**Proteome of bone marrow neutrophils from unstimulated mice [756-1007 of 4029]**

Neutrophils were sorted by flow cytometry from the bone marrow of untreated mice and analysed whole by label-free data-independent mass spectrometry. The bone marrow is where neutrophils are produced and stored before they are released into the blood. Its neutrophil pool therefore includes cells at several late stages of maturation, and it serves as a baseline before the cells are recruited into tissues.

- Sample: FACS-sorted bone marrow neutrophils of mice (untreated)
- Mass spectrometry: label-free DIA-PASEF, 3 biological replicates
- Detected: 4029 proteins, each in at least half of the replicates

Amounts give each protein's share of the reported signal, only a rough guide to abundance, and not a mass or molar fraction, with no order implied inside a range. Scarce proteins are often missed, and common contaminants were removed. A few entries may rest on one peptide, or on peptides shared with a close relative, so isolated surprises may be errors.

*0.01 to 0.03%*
- Acaa2
- Acad11
- Acadm
- Acads
- Acly
- Actl6a
- Ada
- Add3
- Adgrg3
- Adh5
- Ahcy
- Aip
- Aldh3a2
- Anxa6
- Anxa7
- Ap2a2
- Ap2b1
- Ap2s1
- Apex1
- Apmap
- App
- Arap1
- Arf6
- Arhgap25
- Arl1
- Arrb2
- Asah1
- Atp1b1
- Atp2a2
- Atp5mg
- Atp5pb
- Atp6v0a1
- Atp8a1
- Banf1
- Baz1b
- Capns1
- Carhsp1
- Casp3
- Cbx1
- Cbx5
- Cct6a
- Cct7
- Cdk2
- Ces1d
- Chmp4b
- Clip1
- Cnn1
- Copb1
- Copb2
- Coro1c
- Creb1
- Csk
- Csrp1
- Cstb
- Ctbp1
- Ctcf
- Ctsh
- Cxcr2
- Cyb5a
- Dad1
- Ddb1
- Ddx39a
- Ddx6
- Des
- Dhx15
- Dlst
- Dnajb11
- Dnm2
- Dpy30
- Dr1
- Eftud2
- Eif3h
- Eif3i
- Eif3k
- Eif4a3
- Elob
- Eloc
- Eml2
- Ermp1
- Etf1
- Etfa
- Ewsr1
- Fcgr3
- Fen1
- Fh
- Fis1
- Fnbp1
- Fpr1
- Fpr2
- Frg1
- Galns
- Gbe1
- Gdi1
- Get3
- Gna13
- Gnas
- Gng2
- Gpc1
- Gpd2
- Grk2
- Gsdmd
- Gsdme
- Gys1
- Hars1
- Hk1
- Hprt1
- Hspa1b/Hspa1a
- Hspa4
- Iars1
- Igsf6
- Il1rn
- Il36g
- Ilf3
- Kars1
- Kif3c/Kif3b
- Kif5b
- Kras
- Lman1
- Lsm4
- Ly6g
- Lyn
- Magoh/Magohb
- Map4
- Mapk3
- Mbnl3
- Mcm2
- Mcm4
- Mcm7
- Mcu
- Mical1
- Mki67
- Mogs
- Msrb1
- Mydgf
- Myo5a
- Myo9b
- Nck1
- Ndufv2
- Nfyb
- Niban1
- Nox3
- Nqo2
- Nrm
- Nsfl1c
- Nucb1
- Nudt5
- Numb
- Nup93
- Nutf2
- Ogdh
- P01864 – Ig gamma-2A chain C region secreted form
- Pacsin2
- Palm
- Pcmt1
- Pcna
- Pdcd6ip
- Pdhb
- Pdlim5
- Pfkfb4
- Pgm2
- Pgp
- Phb2
- Pitpna
- Ppa1
- Ppil1
- Ppp2ca
- Ppp4c
- Prpf8
- Psmc2
- Psmc4
- Psmd11
- Psmd4
- Psmd6
- Pspc1
- Ptpre
- Pycard
- Qsox1
- Rabepk
- Rad21
- Rad23b
- Raly
- Rap2c
- Rbm14
- Rbm25
- Rfc5
- Rnpep
- Rp2
- Rpl24
- Rpl32
- Rpl34
- Rprd1b
- Rps10
- Rps24
- Rps27l
- Rtn3
- RTRAF
- Ruvbl1
- Sacm1l
- Safb2
- Sarnp
- Sdha
- Sdhb
- Selenbp1
- Septin6
- Sf3b5
- Sfxn1
- Sh3bgrl
- Sh3glb1
- Sh3kbp1
- Slc16a3
- Slc25a12
- Slc27a4
- Slc28a2
- Smc3
- Snrpa1
- Son
- Sorl1
- Spcs1
- Srsf10
- Ssr3
- Ssr4
- Ssrp1
- Stk10
- Strap
- Supt16h
- Surf4
- Svil
- Tap2
- Tapbp
- Tgfbi
- Timm13
- Timm8a1
- Tm9sf3
- Tmed5
- Top1
- Top2b
- Tpd52l2
- Tra2a
- Txndc12
- Txnl1
- Txnrd1
- Ube2v1
- Ubqln1
- Ubxn1
- Uchl3
- Ugp2
- Uqcrb
- Uqcrc2
- Vapb
- Vrk1
- Wars1
- Wipf1